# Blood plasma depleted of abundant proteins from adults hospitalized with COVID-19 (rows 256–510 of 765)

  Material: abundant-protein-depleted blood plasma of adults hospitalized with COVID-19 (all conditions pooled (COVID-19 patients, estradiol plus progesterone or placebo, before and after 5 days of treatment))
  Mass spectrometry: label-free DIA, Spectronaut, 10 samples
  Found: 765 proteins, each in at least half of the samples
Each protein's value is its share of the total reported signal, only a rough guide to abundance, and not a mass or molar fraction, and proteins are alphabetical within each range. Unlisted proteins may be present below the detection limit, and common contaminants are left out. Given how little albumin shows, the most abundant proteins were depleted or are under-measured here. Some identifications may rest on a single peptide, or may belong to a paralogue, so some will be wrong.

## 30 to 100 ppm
  A0A0C4DGZ8 – Glycoprotein Ib (Platelet), alpha polypeptide
  A0A2Q2TTZ9 – Immunoglobulin kappa variable 1-33
  AOC3 – Amine oxidase [copper-containing] 3
  CETP – Cholesteryl ester transfer protein
  COL18A1 – Collagen alpha-1(XVIII) chain
  HSPA5 – Endoplasmic reticulum chaperone BiP
  MMRN2 – Multimerin-2
  SRGN – Serglycin

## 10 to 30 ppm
  A0A087WTK0 – Protein-tyrosine-phosphatase
  A0A087WWF8 – Mucin-like protein 1
  A0A087X232 – Complement C1s subcomponent
  ABI3BP – Target of Nesh-SH3
  ACTC1 – Actin, alpha cardiac muscle 1
  ADA2 – Adenosine deaminase
  ADGRG6 – Adhesion G-protein coupled receptor G6
  ALDH1A1 – Aldehyde dehydrogenase 1A1
  ALDOB – Fructose-bisphosphate aldolase
  APP – Amyloid-beta precursor protein
  ATF6B – Cyclic AMP-dependent transcription factor ATF-6 beta
  B1AN99 – Trypsin-3
  BLVRB – Flavin reductase (NADPH)
  CALR – Calreticulin
  CAPN1 – Calpain-1 catalytic subunit
  CD55 – Complement decay-accelerating factor
  CDKL3 – Cyclin-dependent kinase-like 3
  CFL1 – Cofilin-1
  CKM – Creatine kinase M-type
  CNTN1 – Contactin-1
  COL6A3 – Collagen alpha-3(VI) chain
  CPA3 – Mast cell carboxypeptidase A
  CSF1R – Receptor protein-tyrosine kinase
  CTHRC1 – Collagen triple helix repeat-containing protein 1
  CTSZ – Cathepsin Z
  DNAJB4 – DnaJ homolog subfamily B member 4
  DSC2 – Desmocollin-2
  DSG2 – Desmoglein-2
  ENO1 – Alpha-enolase
  ENPP2 – Ectonucleotide pyrophosphatase/phosphodiesterase family member 2
  F7 – Coagulation factor VII
  FGG – Fibrinogen gamma chain
  FH – Fumarate hydratase, mitochondrial
  FLNA – Filamin-A
  FLT4 – Vascular endothelial growth factor receptor 3
  FUCA1 – Tissue alpha-L-fucosidase
  FUCA2 – Plasma alpha-L-fucosidase
  GAPDH – Glyceraldehyde-3-phosphate dehydrogenase
  GLIPR2 – Golgi-associated plant pathogenesis-related protein 1
  GNPTG – N-acetylglucosamine-1-phosphotransferase subunit gamma
  GPI – Glucose-6-phosphate isomerase
  GSS – Glutathione synthetase
  GSTO1 – Glutathione S-transferase omega-1
  H6PD – GDH/6PGL endoplasmic bifunctional protein
  HBB – Hemoglobin subunit beta
  HLA-A – HLA class I histocompatibility antigen, A alpha chain
  HPD – 4-hydroxyphenylpyruvate dioxygenase
  HSPA8 – Heat shock cognate 71 kDa protein
  HSPG2 – Basement membrane-specific heparan sulfate proteoglycan core protein
  ICAM1 – Intercellular adhesion molecule 1
  IGF2 – Insulin-like growth factor 2
  IGF2R – Cation-independent mannose-6-phosphate receptor
  IGFBP5 – Insulin-like growth factor-binding protein 5
  IGHV1-3 – Immunoglobulin heavy variable 1-3
  IGHV1OR15-1 – Immunoglobulin heavy variable 1/OR15-1 (non-functional)
  IGHV2-70D – Immunoglobulin heavy variable 2-70D
  IGHV3-15 – Immunoglobulin heavy variable 3-15
  IGHV3-49 – Immunoglobulin heavy variable 3-49
  IGHV3OR16-12 – Immunoglobulin heavy variable 3/OR16-12 (non-functional)
  IGHV4-28 – Immunoglobulin heavy variable 4-28
  IGLV1-47 – Immunoglobulin lambda variable 1-47
  IGLV3-19 – Immunoglobulin lambda variable 3-19
  IGLV3-25 – Immunoglobulin lambda variable 3-25
  IGLV4-69 – Immunoglobulin lambda variable 4-69
  IGLV9-49 – Immunoglobulin lambda variable 9-49
  INHBC – Inhibin beta C chain
  LAMB1 – Laminin subunit beta-1
  LCN2 – Neutrophil gelatinase-associated lipocalin
  LRP1 – Prolow-density lipoprotein receptor-related protein 1
  LTA4H – Leukotriene A-4 hydrolase
  MCAM – Cell surface glycoprotein MUC18
  MINPP1 – Multiple inositol polyphosphate phosphatase 1
  MMP2 – 72 kDa type IV collagenase
  MMRN1 – Multimerin-1
  MPO – Myeloperoxidase
  MRC1 – Macrophage mannose receptor 1
  MSN – Moesin
  NAGLU – Alpha-N-acetylglucosaminidase
  NRP1 – Neuropilin
  PCOLCE – Procollagen C-endopeptidase enhancer 1
  PCSK9 – Proprotein convertase subtilisin/kexin type 9
  PFN1 – Profilin-1
  PGK1 – Phosphoglycerate kinase 1
  PKM – Pyruvate kinase PKM
  PLA2G7 – Platelet-activating factor acetylhydrolase
  PON3 – Serum paraoxonase/lactonase 3
  PPIA – Peptidyl-prolyl cis-trans isomerase A
  PPIB – Peptidyl-prolyl cis-trans isomerase B
  PRDX1 – Peroxiredoxin-1
  PROCR – Endothelial protein C receptor
  PSMA2 – Proteasome subunit alpha type
  PSMA3 – Proteasome subunit alpha type-3
  PSMA5 – Proteasome subunit alpha type-5
  PSMA6 – Proteasome subunit alpha type
  PSMA7 – Proteasome subunit alpha type-7
  PSMB1 – Proteasome subunit beta type-1
  PSMB3 – Proteasome chain 13
  PSMB6 – Proteasome subunit beta type-6
  PTPRG – Receptor-type tyrosine-protein phosphatase gamma
  PVR – Poliovirus receptor
  PYGL – Alpha-1,4 glucan phosphorylase
  RARRES2 – Retinoic acid receptor responder protein 2
  REG1A – Lithostathine-1-alpha
  RNASE1 – Ribonuclease pancreatic
  ROBO4 – Roundabout homolog 4
  S100A8 – Protein S100-A8
  S100A9 – Protein S100-A9
  SAA2 – Serum amyloid A-2 protein
  SELP – P-selectin
  SERPINE1 – Plasminogen activator inhibitor 1
  SLPI – Antileukoproteinase
  SPON1 – Spondin-1
  TALDO1 – Transaldolase
  TGFB1 – Transforming growth factor beta
  TXN – Thioredoxin
  VNN1 – Pantetheinase
  YWHAE – 14-3-3 protein epsilon
  YWHAZ – 14-3-3 protein zeta/delta

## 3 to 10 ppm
  A0A087WXI5 – Cadherin-1
  A0A5H1ZRS2 – Immunoglobulin kappa variable 2D-28
  ACE – Angiotensin-converting enzyme
  ADAMTSL2 – ADAMTS-like protein 2
  ADGRF5 – Adhesion G protein-coupled receptor F5
  AHCY – Adenosylhomocysteinase
  ALCAM – CD166 antigen
  AMY1B – Alpha-amylase 1B
  ANGPTL3 – Angiopoietin-related protein 3
  APOC4 – Apolipoprotein C-IV
  ARF3 – ADP-ribosylation factor 3
  ARHGDIB – Rho GDP-dissociation inhibitor 2
  ARPC4-TTLL3 – Actin-related protein 2/3 complex subunit 4
  ASL – Argininosuccinate lyase
  ASPN – Asporin
  CCN2 – CCN family member 2
  CD109 – CD109 antigen
  CD93 – Complement component C1q receptor
  CDH13 – Cadherin-13
  CDHR2 – Cadherin-related family member 2
  CDHR5 – Cadherin-related family member 5
  CHIT1 – Chitotriosidase-1
  CLSTN1 – Calsyntenin-1
  COL6A1 – Collagen alpha-1(VI) chain
  COLEC11 – Collectin-11
  CORO1A – Coronin-1A
  CPQ – Carboxypeptidase Q
  CRHBP – Corticotropin-releasing factor-binding protein
  CTSB – Cathepsin B
  CTSF – Cathepsin F
  CTSL – Procathepsin L
  DSP – Desmoplakin
  EEF1A1 – Elongation factor 1-alpha 1
  ELANE – Neutrophil elastase
  ENG – Endoglin
  ENPEP – Glutamyl aminopeptidase
  ERAP1 – Endoplasmic reticulum aminopeptidase 1
  EXTL2 – Exostosin-like 2
  FAH – Fumarylacetoacetase
  FAM20C – Extracellular serine/threonine protein kinase FAM20C
  FBN1 – Fibrillin-1
  FCGR3B – Low affinity immunoglobulin gamma Fc region receptor III-B
  FCN1 – Ficolin-1
  FERMT3 – Fermitin family homolog 3
  FGL1 – Fibrinogen-like protein 1
  GDI2 – Rab GDP dissociation inhibitor beta
  GOT1 – Aspartate aminotransferase, cytoplasmic
  GSR – Glutathione reductase, mitochondrial
  H2A – Histone H2A
  H3BR70 – Pyruvate kinase
  HBA1 – Hemoglobin subunit alpha
  HEXB – Beta-hexosaminidase subunit beta
  HPSE – Heparanase
  HYOU1 – Hypoxia up-regulated protein 1
  IDH1 – Isocitrate dehydrogenase [NADP] cytoplasmic
  IGFBP7 – Insulin-like growth factor-binding protein 7
  IGHV3-35 – Probable non-functional immunoglobulin heavy variable 3-35
  IGHV3-38 – Probable non-functional immunoglobulin heavy variable 3-38
  IGHV3-64 – Immunoglobulin heavy variable 3-64
  IGHV3-64D – Immunoglobulin heavy variable 3-64D
  IGHV5-10-1 – Immunoglobulin heavy variable 5-10-1
  IGKJ1 – Immunoglobulin kappa joining 1
  IGKV3D-15 – Immunoglobulin kappa variable 3D-15
  IGLV2-11 – Immunoglobulin lambda variable 2-11
  IGLV3-9 – Immunoglobulin lambda variable 3-9
  ITGA2B – Integrin alpha-IIb
  ITGAM – Integrin alpha-M
  ITGB1 – Integrin beta-1
  ITGB2 – Integrin beta
  KIT – Mast/stem cell growth factor receptor Kit
  LAMA2 – Laminin subunit alpha-2
  LAMC1 – Laminin subunit gamma-1
  LAMP1 – Lysosome-associated membrane glycoprotein 1
  LAP3 – Cytosol aminopeptidase
  LMAN2 – Vesicular integral-membrane protein VIP36
  LOC102723996 – Ig-like domain-containing protein
  LTBP1 – Latent-transforming growth factor beta-binding protein 1
  LY6G6F-LY6G6D – Ig-like domain-containing protein
  MEGF8 – Multiple epidermal growth factor-like domains protein 8
  MFAP4 – Microfibril-associated glycoprotein 4
  MGAT1 – Alpha-1,3-mannosyl-glycoprotein 2-beta-N-acetylglucosaminyltransferase
  MMP1 – Interstitial collagenase
  MYH9 – Myosin-9
  MYOC – Myocilin
  NEO1 – Neogenin
  OGN – Mimecan
  OSMR – Oncostatin-M-specific receptor subunit beta
  P4HB – Protein disulfide-isomerase
  PAM – Peptidyl-glycine alpha-amidating monooxygenase
  PDIA3 – Protein disulfide-isomerase A3
  PGD – 6-phosphogluconate dehydrogenase, decarboxylating
  PI16 – Peptidase inhibitor 16
  PIGR – Polymeric immunoglobulin receptor
  PLA1A – Phospholipase A1 member A
  PLXNB2 – Plexin-B2
  POSTN – Periostin
  PRCP – Lysosomal Pro-X carboxypeptidase
  PRDX6 – Peroxiredoxin-6
  PSMB2 – Proteasome subunit beta type-2
  PSMB4 – Proteasome subunit beta type-4
  PSMB8 – Proteasome subunit beta type-8
  PSMB9 – Proteasome subunit beta
  PTPRF – Receptor-type tyrosine-protein phosphatase F
  PTX3 – Pentraxin-related protein PTX3
  RAP1BL – Ras-related protein Rap-1b-like protein
  RELN – Reelin
  RNASE4 – Ribonuclease 4
  RPS27AP5 – 40S ribosomal protein S27a
  SDF4 – 45 kDa calcium-binding protein
  SELENBP1 – Methanethiol oxidase
  SEMA4B – Semaphorin-4B
  SERPINA11 – Serpin A11
  SH3BGRL3 – SH3 domain-binding glutamic acid-rich-like protein 3
  SLC4A1 – Band 3 anion transport protein
  SNED1 – Sushi, nidogen and EGF-like domain-containing protein 1
  SOD3 – Extracellular superoxide dismutase [Cu-Zn]
  SPARC – SPARC
  SPARCL1 – SPARC-like protein 1
  ST6GAL1 – Beta-galactoside alpha-2,6-sialyltransferase 1
  STOM – Stomatin
  TLN1 – Talin-1
  TPI1 – Triosephosphate isomerase
  TREML1 – Trem-like transcript 1 protein
  TSKU – Tsukushi
  TUBA1C – Tubulin alpha chain
  TUBA4A – Tubulin alpha-4A chain
  VCAN – Versican core protein
  VSIG4 – V-set and immunoglobulin domain-containing protein 4
  YWHAG – 14-3-3 protein gamma